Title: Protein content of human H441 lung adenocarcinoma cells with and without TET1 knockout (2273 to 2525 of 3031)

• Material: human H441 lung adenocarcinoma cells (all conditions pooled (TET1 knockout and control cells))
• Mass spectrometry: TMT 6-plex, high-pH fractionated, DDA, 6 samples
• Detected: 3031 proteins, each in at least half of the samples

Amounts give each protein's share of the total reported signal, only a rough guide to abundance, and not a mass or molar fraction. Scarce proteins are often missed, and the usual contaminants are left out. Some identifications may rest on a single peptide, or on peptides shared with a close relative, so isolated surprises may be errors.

gene,amount (ppm),found in
THOC6,8.4,6/6
RBM26,8.4,6/6
CANT1,8.4,6/6
COPS3,8.3,6/6
GPATCH8,8.3,6/6
PCM1,8.3,6/6
ARSD,8.3,6/6
UPF2,8.3,6/6
MRPS7,8.3,6/6
B3GAT3,8.3,6/6
ATP6V1C1,8.3,6/6
TIMM8A,8.3,6/6
TXNDC12,8.3,6/6
VAMP7,8.3,6/6
DNAJB11,8.2,6/6
TIA1,8.2,6/6
COIL,8.2,6/6
DDX28,8.2,6/6
NIP7,8.1,6/6
LRRFIP2,8.1,6/6
TOR3A,8.1,6/6
USE1,8.1,6/6
IWS1,8.1,4/6
UCHL5,8.1,6/6
RRAS2,8.1,6/6
NELFA,8,6/6
PDLIM7,8,6/6
MDN1,8,6/6
PFDN4,8,6/6
MFAP1,7.9,6/6
MCUR1,7.9,6/6
MAVS,7.9,6/6
ATXN2,7.9,6/6
NEMP1,7.9,6/6
ZC3H13,7.9,6/6
ACSS2,7.8,6/6
PPAT,7.8,6/6
NIF3L1,7.8,6/6
THUMPD1,7.8,6/6
TPCN1,7.7,6/6
ANK3,7.7,6/6
EXOC5,7.7,6/6
XPNPEP1,7.7,6/6
EIF4EBP1,7.7,6/6
MRM3,7.7,6/6
LCLAT1,7.7,6/6
YTHDF2,7.7,6/6
NSUN2,7.7,6/6
HSPH1,7.7,6/6
VTI1B,7.7,6/6
CTDSPL2,7.6,6/6
ELOA,7.6,6/6
SUPT4H1,7.6,6/6
HOOK1,7.6,6/6
ITGB6,7.6,6/6
INTS11,7.6,6/6
MFSD10,7.6,6/6
CYRIB,7.6,6/6
CAB39,7.6,6/6
SQSTM1,7.6,6/6
EEF1E1,7.6,6/6
CTSA,7.5,6/6
RAB35,7.5,6/6
NUP188,7.5,6/6
APOL2,7.5,6/6
EPS15,7.5,6/6
GOLT1B,7.4,6/6
ARPC1A,7.4,6/6
NPLOC4,7.4,6/6
CLDND1,7.4,6/6
SUGP1,7.4,6/6
VMA12,7.4,6/6
HRH1,7.4,6/6
NEU1,7.4,6/6
DYNC1I2,7.4,6/6
EPS8L2,7.3,6/6
LIG3,7.3,6/6
CUL2,7.3,6/6
RAB9A,7.1,6/6
SLC39A7,7.1,6/6
SGF29,7.1,6/6
STRBP,7.1,6/6
MTX1,7,6/6
PPP4C,7,6/6
PDZD11,7,6/6
NCAPD2,6.9,6/6
LRATD2,6.9,6/6
ISY1,6.9,6/6
COPG2,6.9,6/6
ZNF326,6.9,6/6
CLPTM1L,6.9,6/6
TMCO1,6.9,6/6
FXR2,6.8,6/6
NELFE,6.8,6/6
NUFIP2,6.8,6/6
ZNF706,6.8,6/6
PEX11B,6.8,6/6
OGFR,6.7,6/6
ARPC3,6.7,6/6
TMTC3,6.6,6/6
CNDP2,6.6,6/6
ACAD8,6.5,6/6
PSTPIP2,6.5,6/6
UBR5,6.5,6/6
KIFBP,6.4,6/6
DIP2B,6.4,6/6
VPS45,6.4,6/6
TXNIP,6.4,6/6
INTS9,6.4,6/6
PPP1R2,6.4,6/6
HMGN3,6.4,6/6
ERLEC1,6.4,6/6
RMDN3,6.3,6/6
MTERF3,6.3,6/6
CCDC124,6.3,6/6
ADNP,6.3,6/6
DLG3,6.3,3/6
INPP5K,6.2,3/6
FAM177A1,6.2,6/6
RUSF1,6.2,6/6
EIF4E2,6.2,6/6
YME1L1,6.2,6/6
HTATIP2,6.2,6/6
AKAP8L,6.2,6/6
ODR4,6.2,6/6
ABCF1,6.2,6/6
TAF2,6.2,6/6
PMPCA,6.1,6/6
ELMOD2,6.1,6/6
C18orf32,6.1,6/6
RBM15,6.1,6/6
SPRYD4,6.1,6/6
GTF2H2,6,6/6
COMT,6,6/6
AGTRAP,5.9,6/6
SPAG9,5.9,6/6
MRPL41,5.9,6/6
PPID,5.9,6/6
LCP1,5.9,6/6
TRIP12,5.9,6/6
CHAF1A,5.9,6/6
GLRX3,5.9,6/6
LSM2,5.9,6/6
DYNLRB2,5.9,6/6
ATP1A3,5.9,6/6
BAG6,5.9,6/6
PPP1R12A,5.9,6/6
SLC5A3,5.9,6/6
GPA33,5.9,6/6
ZDHHC21,5.8,6/6
ABI1,5.8,6/6
PROM2,5.8,6/6
NUDCD1,5.8,6/6
PPP2R5D,5.8,6/6
PPP3CA,5.8,6/6
STK10,5.8,6/6
SUMO1,5.8,6/6
RBMXL1,5.8,6/6
PDCD4,5.7,6/6
RUFY1,5.7,6/6
RAB33B,5.7,6/6
PRKACA,5.7,3/6
LSM12,5.7,6/6
FAM234A,5.7,6/6
BCS1L,5.7,6/6
UTP23,5.7,6/6
PSME2,5.7,6/6
PLSCR1,5.7,6/6
WTAP,5.6,6/6
WDR44,5.6,6/6
ARMC1,5.6,6/6
GALNT1,5.6,6/6
BROX,5.6,6/6
UFSP2,5.6,4/6
EXOC7,5.6,6/6
MYO1D,5.5,6/6
PGLS,5.5,6/6
SP110,5.5,6/6
NCBP3,5.5,6/6
NDUFS5,5.5,6/6
BCL7A,5.5,6/6
RNF40,5.5,6/6
TTC19,5.4,6/6
GUK1,5.4,6/6
WDFY1,5.4,6/6
SMC6,5.4,6/6
SLC35F6,5.4,6/6
MFSD5,5.3,6/6
LSM14B,5.3,6/6
LMF2,5.3,6/6
UIMC1,5.3,6/6
SEPTIN7,5.2,6/6
NAP1L1,5.2,6/6
SDF2L1,5.2,6/6
HNRNPLL,5.2,6/6
ARHGEF16,5.2,6/6
HTRA2,5.2,6/6
CRK,5.2,6/6
PRORP,5.2,6/6
KIAA1755,5.1,6/6
RDH14,5.1,6/6
SNX5,5.1,6/6
SIPA1L3,5.1,6/6
PACSIN3,5,6/6
PACS1,5,6/6
ESD,5,6/6
PCYT1A,4.9,6/6
SGTA,4.9,6/6
GAK,4.9,6/6
SPTLC2,4.9,6/6
PAFAH1B1,4.9,6/6
DIMT1,4.9,6/6
RPRD1A,4.9,6/6
AUP1,4.8,6/6
NAGLU,4.8,3/6
CRKL,4.8,6/6
ZNHIT6,4.8,6/6
MTA1,4.7,6/6
SUDS3,4.7,6/6
CTHRC1,4.7,6/6
TOMM6,4.7,6/6
HSPA14,4.7,6/6
ATP11C,4.7,6/6
NKAPL,4.6,6/6
TKFC,4.6,6/6
RUFY2,4.6,6/6
DDR1,4.6,6/6
EXOSC2,4.6,6/6
CMC1,4.6,6/6
LLGL2,4.5,6/6
ERAP1,4.5,6/6
EPN2,4.5,6/6
RBMS2,4.5,6/6
RSRC2,4.5,6/6
WDR5,4.5,6/6
ERI3,4.5,6/6
NMT1,4.5,6/6
ACTR1B,4.4,6/6
OXSM,4.4,6/6
ATP6V0C,4.4,6/6
SEPHS1,4.4,6/6
LARP4B,4.4,6/6
PNISR,4.4,6/6
MED17,4.4,6/6
ITM2C,4.4,6/6
CAD,4.4,6/6
ANKFY1,4.4,6/6
AP1AR,4.3,6/6
DNAJA2,4.3,6/6
SUN1,4.3,6/6
TMEM238,4.3,5/6
PAIP1,4.3,6/6
MMP24OS,4.3,6/6